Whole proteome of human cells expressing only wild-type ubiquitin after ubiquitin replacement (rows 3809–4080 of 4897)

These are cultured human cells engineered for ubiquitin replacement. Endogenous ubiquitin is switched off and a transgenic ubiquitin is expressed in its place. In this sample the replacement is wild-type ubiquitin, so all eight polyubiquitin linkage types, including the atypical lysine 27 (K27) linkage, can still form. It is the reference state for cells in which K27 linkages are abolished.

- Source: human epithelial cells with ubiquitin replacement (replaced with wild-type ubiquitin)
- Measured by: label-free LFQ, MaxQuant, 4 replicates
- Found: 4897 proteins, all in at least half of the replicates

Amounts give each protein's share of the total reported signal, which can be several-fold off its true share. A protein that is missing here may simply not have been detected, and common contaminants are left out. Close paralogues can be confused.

rank,gene_name,protein_name,amount (ppm),seen_in
3809,TMTC3,Protein O-mannosyl-transferase TMTC3,7.5,4/4
3810,ZGPAT,Zinc finger CCCH-type with G patch domain-containing protein,7.5,4/4
3811,GTF2H2C/GTF2H2,General transcription factor IIH subunit 2-like protein,7.5,4/4
3812,TAX1BP3,Tax1-binding protein 3,7.5,4/4
3813,NAA20,N-alpha-acetyltransferase 20,7.5,4/4
3814,MTFP1,Mitochondrial fission process protein 1,7.5,4/4
3815,GYS1,"Glycogen [starch] synthase, muscle",7.5,4/4
3816,MFGE8,Lactadherin,7.4,4/4
3817,EXOC8,Exocyst complex component 8,7.4,4/4
3818,CKAP2L,Cytoskeleton-associated protein 2-like,7.4,4/4
3819,CNNM3,Metal transporter CNNM3,7.4,4/4
3820,FAM111A,Serine protease FAM111A,7.4,4/4
3821,PRKAB1,5'-AMP-activated protein kinase subunit beta-1,7.4,4/4
3822,LRRC1,Leucine-rich repeat-containing protein 1,7.4,4/4
3823,NT5DC1,5'-nucleotidase domain-containing protein 1,7.4,4/4
3824,CAPN5,Calpain-5,7.4,4/4
3825,RIGI,Antiviral innate immune response receptor RIG-I,7.4,4/4
3826,CADM1,Cell adhesion molecule 1,7.4,3/4
3827,NSMCE3,Non-structural maintenance of chromosomes element 3 homolog,7.4,4/4
3828,MFN1,Mitofusin-1,7.4,4/4
3829,CT83,Kita-kyushu lung cancer antigen 1,7.4,4/4
3830,VAMP7,Vesicle-associated membrane protein 7,7.4,4/4
3831,ATG9A,Autophagy-related protein 9A,7.4,4/4
3832,MTRR,Methionine synthase reductase,7.4,4/4
3833,TBC1D5,TBC1 domain family member 5,7.4,4/4
3834,TMEM87A,Transmembrane protein 87A,7.3,4/4
3835,PATJ,InaD-like protein,7.3,4/4
3836,DCK,Deoxycytidine kinase,7.3,4/4
3837,DCPS,m7GpppX diphosphatase,7.3,4/4
3838,NADK2,"NAD kinase 2, mitochondrial",7.3,4/4
3839,NAGA,Alpha-N-acetylgalactosaminidase,7.3,4/4
3840,SDHC,"Succinate dehydrogenase cytochrome b560 subunit, mitochondrial",7.3,3/4
3841,RGPD3/RGPD4,RanBP2-like and GRIP domain-containing protein 3,7.3,4/4
3842,CARMIL2,"Capping protein, Arp2/3 and myosin-I linker protein 2",7.3,4/4
3843,BUB1B,Mitotic checkpoint serine/threonine-protein kinase BUB1 beta,7.3,4/4
3844,SMG9,Nonsense-mediated mRNA decay factor SMG9,7.3,4/4
3845,FOXK2,Forkhead box protein K2,7.3,4/4
3846,KIF3A,Kinesin-like protein KIF3A,7.3,4/4
3847,ITCH,E3 ubiquitin-protein ligase Itchy homolog,7.3,4/4
3848,METTL1,tRNA (guanine-N(7)-)-methyltransferase,7.3,4/4
3849,RXRA/RXRB,Retinoic acid receptor RXR-alpha,7.2,4/4
3850,LIAS,"Lipoyl synthase, mitochondrial",7.2,4/4
3851,MTNAP1,Mitochondrial nucleoid-associated protein 1,7.2,4/4
3852,GGCT,Gamma-glutamylcyclotransferase,7.2,4/4
3853,MED16,Mediator of RNA polymerase II transcription subunit 16,7.2,4/4
3854,ZNF574,Zinc finger protein 574,7.2,4/4
3855,RPS6KA3,Ribosomal protein S6 kinase alpha-3,7.2,4/4
3856,OSGEPL1,"tRNA N6-adenosine threonylcarbamoyltransferase, mitochondrial",7.2,4/4
3857,EXOC2,Exocyst complex component 2,7.2,4/4
3858,KANSL1,KAT8 regulatory NSL complex subunit 1,7.2,4/4
3859,RTN4IP1,"NAD(P)H oxidoreductase RTN4IP1, mitochondrial",7.2,4/4
3860,EIF1AD,Probable RNA-binding protein EIF1AD,7.2,4/4
3861,ABI2,Abl interactor 2,7.1,4/4
3862,CKB,Creatine kinase B-type,7.1,4/4
3863,ANKRD36C,Ankyrin repeat domain-containing protein 36C,7.1,3/4
3864,TONSL,Tonsoku-like protein,7.1,4/4
3865,DPP7,Dipeptidyl peptidase 2,7.1,4/4
3866,PLD2,Phospholipase D2,7.1,4/4
3867,OTUD6B,Deubiquitinase OTUD6B,7.1,4/4
3868,CYFIP2,Cytoplasmic FMR1-interacting protein 2,7.1,4/4
3869,ANTXR1,Anthrax toxin receptor 1,7.1,4/4
3870,BOD1L1,Biorientation of chromosomes in cell division protein 1-like 1,7.1,4/4
3871,ALDH5A1,"Succinate-semialdehyde dehydrogenase, mitochondrial",7.1,4/4
3872,SNX18,Sorting nexin-18,7.1,4/4
3873,ISCU,Iron-sulfur cluster assembly enzyme ISCU,7.1,4/4
3874,CDYL,Chromodomain Y-like protein,7.1,4/4
3875,FECH,"Ferrochelatase, mitochondrial",7,4/4
3876,FBH1,F-box DNA helicase 1,7,4/4
3877,TMEM70,"Transmembrane protein 70, mitochondrial",7,4/4
3878,MRTFB,Myocardin-related transcription factor B,7,4/4
3879,CD58,Lymphocyte function-associated antigen 3,7,4/4
3880,ERI3,ERI1 exoribonuclease 3,7,4/4
3881,MICU1,"Calcium uptake protein 1, mitochondrial",7,4/4
3882,ERCC4,DNA repair endonuclease XPF,7,4/4
3883,MEN1,Menin,7,4/4
3884,METTL14,N(6)-adenosine-methyltransferase non-catalytic subunit METTL14,7,4/4
3885,TMEM160,Transmembrane protein 160,7,4/4
3886,RPP38,Ribonuclease P protein subunit p38,7,4/4
3887,ALDH16A1,Aldehyde dehydrogenase family 16 member A1,7,4/4
3888,FKBP7,Peptidyl-prolyl cis-trans isomerase FKBP7,7,4/4
3889,GNE,Bifunctional UDP-N-acetylglucosamine 2-epimerase/N-acetylmannosamine kinase,7,4/4
3890,POLR2I,DNA-directed RNA polymerase II subunit RPB9,7,4/4
3891,CNOT2,CCR4-NOT transcription complex subunit 2,6.9,4/4
3892,MIER1,Mesoderm induction early response protein 1,6.9,4/4
3893,NCAM1,Neural cell adhesion molecule 1,6.9,4/4
3894,PIK3R4,Phosphoinositide 3-kinase regulatory subunit 4,6.9,4/4
3895,VMA12,Vacuolar ATPase assembly protein VMA12,6.9,4/4
3896,CMBL,Carboxymethylenebutenolidase homolog,6.9,4/4
3897,XIRP2,Xin actin-binding repeat-containing protein 2,6.9,3/4
3898,GHDC,GH3 domain-containing protein,6.9,4/4
3899,XRN1,5'-3' exoribonuclease 1,6.9,4/4
3900,YIF1B,Protein YIF1B,6.9,4/4
3901,SYF2,Pre-mRNA-splicing factor SYF2,6.9,4/4
3902,RPS6KA4,Ribosomal protein S6 kinase alpha-4,6.9,4/4
3903,NABP1/NABP2,SOSS complex subunit B2,6.9,4/4
3904,RTCA,RNA 3'-terminal phosphate cyclase,6.9,4/4
3905,DNM1,Dynamin-1,6.9,4/4
3906,LYN,Tyrosine-protein kinase Lyn,6.9,4/4
3907,RPUSD4,"Pseudouridylate synthase RPUSD4, mitochondrial",6.8,4/4
3908,GCC1,GRIP and coiled-coil domain-containing protein 1,6.8,4/4
3909,TRIM32,E3 ubiquitin-protein ligase TRIM32,6.8,4/4
3910,CDKAL1,Threonylcarbamoyladenosine tRNA methylthiotransferase,6.8,4/4
3911,NEK7,Serine/threonine-protein kinase Nek7,6.8,4/4
3912,SH3PXD2B,SH3 and PX domain-containing protein 2B,6.8,4/4
3913,TNPO2,Transportin-2,6.8,4/4
3914,PPP2R5D,Serine/threonine-protein phosphatase 2A 56 kDa regulatory subunit delta isoform,6.8,4/4
3915,GET4,Golgi to ER traffic protein 4 homolog,6.8,4/4
3916,SETD7,Histone-lysine N-methyltransferase SETD7,6.7,4/4
3917,SLC37A4,Glucose-6-phosphate exchanger SLC37A4,6.7,4/4
3918,ACTR8,Actin-related protein 8,6.7,4/4
3919,MED27,Mediator of RNA polymerase II transcription subunit 27,6.7,4/4
3920,ZWINT,Outer kinetochore KNL1 complex subunit ZWINT,6.7,4/4
3921,TDP2,Tyrosyl-DNA phosphodiesterase 2,6.7,4/4
3922,SSU72,RNA polymerase II subunit A C-terminal domain phosphatase SSU72,6.7,4/4
3923,MICALL2,MICAL-like protein 2,6.7,4/4
3924,CUX1,Protein CASP,6.6,4/4
3925,GUSB,Beta-glucuronidase,6.6,4/4
3926,MPP2,MAGUK p55 subfamily member 2,6.6,4/4
3927,TXNRD2,"Thioredoxin reductase 2, mitochondrial",6.6,4/4
3928,ZC3HAV1L,Zinc finger CCCH-type antiviral protein 1-like,6.6,4/4
3929,TBC1D13,TBC1 domain family member 13,6.6,4/4
3930,NUFIP1,FMR1-interacting protein NUFIP1,6.6,4/4
3931,RIPOR1,Rho family-interacting cell polarization regulator 1,6.6,4/4
3932,SCRN2,Secernin-2,6.6,4/4
3933,DNAJB14,DnaJ homolog subfamily B member 14,6.6,4/4
3934,ANKHD1,Ankyrin repeat and KH domain-containing protein 1,6.6,4/4
3935,COMMD10,COMM domain-containing protein 10,6.6,4/4
3936,GEMIN2,Gem-associated protein 2,6.5,4/4
3937,FAM83H,Protein FAM83H,6.5,4/4
3938,AMOTL2,Angiomotin-like protein 2,6.5,4/4
3939,PRKRIP1,PRKR-interacting protein 1,6.5,4/4
3940,QRSL1,"Glutamyl-tRNA(Gln) amidotransferase subunit A, mitochondrial",6.5,4/4
3941,NACC1,Nucleus accumbens-associated protein 1,6.5,3/4
3942,SHTN1,Shootin-1,6.5,4/4
3943,ZCCHC8,Zinc finger CCHC domain-containing protein 8,6.5,4/4
3944,RHBDD2,Rhomboid domain-containing protein 2,6.5,4/4
3945,MGA,MAX gene-associated protein,6.5,4/4
3946,CENATAC,Centrosomal AT-AC splicing factor,6.5,4/4
3947,TAF12,Transcription initiation factor TFIID subunit 12,6.5,4/4
3948,ZNF280C,Zinc finger protein 280C,6.5,4/4
3949,KDM5C/KDM5D,Lysine-specific demethylase 5C,6.5,4/4
3950,TEFM,"Transcription elongation factor, mitochondrial",6.5,4/4
3951,KIAA2013,Uncharacterized protein KIAA2013,6.5,4/4
3952,USP47,Ubiquitin carboxyl-terminal hydrolase 47,6.4,4/4
3953,SPG21,Maspardin,6.4,4/4
3954,MICA,MHC class I polypeptide-related sequence A,6.4,4/4
3955,FHL1,Four and a half LIM domains protein 1,6.4,4/4
3956,JUND,Transcription factor JunD,6.4,4/4
3957,EHMT2,Histone-lysine N-methyltransferase EHMT2,6.4,4/4
3958,ABCC1,Multidrug resistance-associated protein 1,6.4,4/4
3959,PHLDB1,Pleckstrin homology-like domain family B member 1,6.4,4/4
3960,CCNE1,G1/S-specific cyclin-E1,6.4,4/4
3961,TRIT1,tRNA dimethylallyltransferase,6.4,4/4
3962,ZNF91,Zinc finger protein 91,6.4,4/4
3963,XRCC4,DNA repair protein XRCC4,6.4,4/4
3964,ELP3,Elongator complex protein 3,6.4,4/4
3965,TRIM44,Tripartite motif-containing protein 44,6.4,4/4
3966,PSEN1,Presenilin-1,6.4,4/4
3967,NUDT19,Acyl-coenzyme A diphosphatase NUDT19,6.4,4/4
3968,BCL9L,B-cell CLL/lymphoma 9-like protein,6.4,4/4
3969,IDH2,"Isocitrate dehydrogenase [NADP], mitochondrial",6.3,4/4
3970,BIRC5,Baculoviral IAP repeat-containing protein 5,6.3,4/4
3971,CCNK,Cyclin-K,6.3,4/4
3972,BOLA3,BolA-like protein 3,6.3,4/4
3973,JAM3,Junctional adhesion molecule C,6.3,4/4
3974,TOP1MT,"DNA topoisomerase I, mitochondrial",6.3,4/4
3975,SEC24D,Protein transport protein Sec24D,6.3,4/4
3976,POLR3F,DNA-directed RNA polymerase III subunit RPC6,6.3,4/4
3977,CDK8/CDK19,Cyclin-dependent kinase 8,6.3,4/4
3978,FADS3,Fatty acid desaturase 3,6.3,4/4
3979,HEBP2,Heme-binding protein 2,6.3,4/4
3980,TBC1D1,TBC1 domain family member 1,6.3,4/4
3981,DOCK6,Dedicator of cytokinesis protein 6,6.3,4/4
3982,SMARCD1,SWI/SNF-related matrix-associated actin-dependent regulator of chromatin subfamily D member 1,6.3,4/4
3983,PGP,Glycerol-3-phosphate phosphatase,6.2,4/4
3984,ASF1A,Histone chaperone ASF1A,6.2,4/4
3985,MAEA,E3 ubiquitin-protein transferase MAEA,6.2,4/4
3986,MIS18A,Protein Mis18-alpha,6.2,4/4
3987,SGPP1,Sphingosine-1-phosphate phosphatase 1,6.2,4/4
3988,RAB23,Ras-related protein Rab-23,6.2,4/4
3989,GUK1,Guanylate kinase,6.2,4/4
3990,TRIM56,E3 ubiquitin-protein ligase TRIM56,6.2,4/4
3991,YPEL5,Protein yippee-like 5,6.2,4/4
3992,ERMP1,Endoplasmic reticulum metallopeptidase 1,6.2,4/4
3993,NDN,Necdin,6.2,4/4
3994,FYCO1,FYVE and coiled-coil domain-containing protein 1,6.2,4/4
3995,RBFA,"Putative ribosome-binding factor A, mitochondrial",6.2,4/4
3996,NFXL1,NF-X1-type zinc finger protein NFXL1,6.2,4/4
3997,MTIF2,"Translation initiation factor IF-2, mitochondrial",6.1,4/4
3998,CRYZL1,Quinone oxidoreductase-like protein 1,6.1,4/4
3999,SEZ6L2,Seizure 6-like protein 2,6.1,4/4
4000,GPX4,Phospholipid hydroperoxide glutathione peroxidase GPX4,6.1,4/4
4001,HMGN5,High mobility group nucleosome-binding domain-containing protein 5,6.1,4/4
4002,ALDH4A1,"Delta-1-pyrroline-5-carboxylate dehydrogenase, mitochondrial",6.1,4/4
4003,SIRT3,"NAD-dependent protein deacetylase sirtuin-3, mitochondrial",6.1,4/4
4004,RPP14,Ribonuclease P protein subunit p14,6.1,4/4
4005,KCTD10,BTB/POZ domain-containing adapter for CUL3-mediated RhoA degradation protein 3,6.1,4/4
4006,ALG2,"Alpha-1,3/1,6-mannosyltransferase ALG2",6.1,4/4
4007,POLA1,DNA polymerase alpha catalytic subunit,6.1,4/4
4008,ELP1,Elongator complex protein 1,6.1,4/4
4009,NCAPD3,Condensin-2 complex subunit D3,6.1,4/4
4010,PSMG2,Proteasome assembly chaperone 2,6.1,4/4
4011,POMGNT2,"Protein O-linked-mannose beta-1,4-N-acetylglucosaminyltransferase 2",6,4/4
4012,DGAT1,Diacylglycerol O-acyltransferase 1,6,4/4
4013,TEAD4/TEAD3/TEAD2,Transcriptional enhancer factor TEF-3,6,4/4
4014,MED6,Mediator of RNA polymerase II transcription subunit 6,6,4/4
4015,OIP5,Protein Mis18-beta,6,4/4
4016,CPNE2,Copine-2,6,4/4
4017,RAD23A,UV excision repair protein RAD23 homolog A,6,4/4
4018,WFS1,Wolframin,6,4/4
4019,ANAPC5,Anaphase-promoting complex subunit 5,6,4/4
4020,FNDC3A,Fibronectin type-III domain-containing protein 3A,6,4/4
4021,ERCC2,General transcription and DNA repair factor IIH helicase subunit XPD,6,4/4
4022,IFITM2/IFITM3/IFITM1,Interferon-induced transmembrane protein 2,6,4/4
4023,LNPEP,Leucyl-cystinyl aminopeptidase,5.9,4/4
4024,TGIF2LX/TGIF2LY,Homeobox protein TGIF2LX,5.9,4/4
4025,PHF23,PHD finger protein 23,5.9,4/4
4026,PIAS1,E3 SUMO-protein ligase PIAS1,5.9,4/4
4027,ATPAF1,ATP synthase mitochondrial F1 complex assembly factor 1,5.9,4/4
4028,ABCB10,"ATP-binding cassette sub-family B member 10, mitochondrial",5.9,4/4
4029,PATL1,Protein PAT1 homolog 1,5.9,4/4
4030,CHD3,Chromodomain-helicase-DNA-binding protein 3,5.9,4/4
4031,NSL1,Kinetochore-associated protein NSL1 homolog,5.9,4/4
4032,PAPOLG,Poly(A) polymerase gamma,5.9,4/4
4033,WLS,Protein wntless homolog,5.9,4/4
4034,TRIAP1,TP53-regulated inhibitor of apoptosis 1,5.9,4/4
4035,RAD51,DNA repair protein RAD51 homolog 1,5.9,4/4
4036,MINPP1,Multiple inositol polyphosphate phosphatase 1,5.9,4/4
4037,TACC1,Transforming acidic coiled-coil-containing protein 1,5.8,4/4
4038,CDC26,Anaphase-promoting complex subunit CDC26,5.8,3/4
4039,CEP131,Centrosomal protein of 131 kDa,5.8,4/4
4040,DNAJC1,DnaJ homolog subfamily C member 1,5.8,4/4
4041,RRAGA/RRAGB,Ras-related GTP-binding protein A,5.8,4/4
4042,CLK2,Dual specificity protein kinase CLK2,5.8,3/4
4043,CNOT11,CCR4-NOT transcription complex subunit 11,5.8,4/4
4044,TMEM9,Proton-transporting V-type ATPase complex assembly regulator TMEM9,5.8,4/4
4045,TAF7,Transcription initiation factor TFIID subunit 7,5.8,4/4
4046,MYO5B,Unconventional myosin-Vb,5.8,4/4
4047,KIF20B,Kinesin-like protein KIF20B,5.8,4/4
4048,HIRIP3,HIRA-interacting protein 3,5.8,4/4
4049,MED22,Mediator of RNA polymerase II transcription subunit 22,5.8,4/4
4050,TCF12,Transcription factor 12,5.8,4/4
4051,YIPF6,Protein YIPF6,5.8,4/4
4052,NT5DC2,5'-nucleotidase domain-containing protein 2,5.7,4/4
4053,ZNHIT3,Zinc finger HIT domain-containing protein 3,5.7,4/4
4054,KYAT3,Kynurenine--oxoglutarate transaminase 3,5.7,4/4
4055,CZIB,CXXC motif containing zinc binding protein,5.7,4/4
4056,ATP6AP1,V-type proton ATPase subunit S1,5.7,4/4
4057,CUTC,Copper homeostasis protein cutC homolog,5.7,4/4
4058,TSSC4,U5 small nuclear ribonucleoprotein TSSC4,5.7,4/4
4059,GPC6,Glypican-6,5.7,4/4
4060,SLC30A7,Zinc transporter 7,5.7,4/4
4061,VANGL1,Vang-like protein 1,5.7,4/4
4062,RICTOR,Rapamycin-insensitive companion of mTOR,5.7,3/4
4063,ARIH2,E3 ubiquitin-protein ligase ARIH2,5.7,4/4
4064,MCUR1,Mitochondrial calcium uniporter regulator 1,5.7,4/4
4065,HMGCL,"Hydroxymethylglutaryl-CoA lyase, mitochondrial",5.7,4/4
4066,FKBP15,FK506-binding protein 15,5.7,4/4
4067,DDA1,DET1- and DDB1-associated protein 1,5.7,4/4
4068,GDI1,Rab GDP dissociation inhibitor alpha,5.7,4/4
4069,THNSL1,Threonine synthase-like 1,5.7,4/4
4070,CLEC11A,C-type lectin domain family 11 member A,5.7,4/4
4071,SLBP,Histone RNA hairpin-binding protein,5.6,4/4
4072,ZNF217,Zinc finger protein 217,5.6,4/4
4073,C6orf120,UPF0669 protein C6orf120,5.6,4/4
4074,ZBTB21,Zinc finger and BTB domain-containing protein 21,5.6,4/4
4075,SLC52A2,"Solute carrier family 52, riboflavin transporter, member 2",5.6,4/4
4076,ETS1,Protein C-ets-1,5.6,4/4
4077,RNASEH2B,Ribonuclease H2 subunit B,5.6,4/4
4078,URI1,Unconventional prefoldin RPB5 interactor 1,5.6,4/4
4079,CCDC134,Coiled-coil domain-containing protein 134,5.6,4/4
4080,MTERF4,"Transcription termination factor 4, mitochondrial",5.6,4/4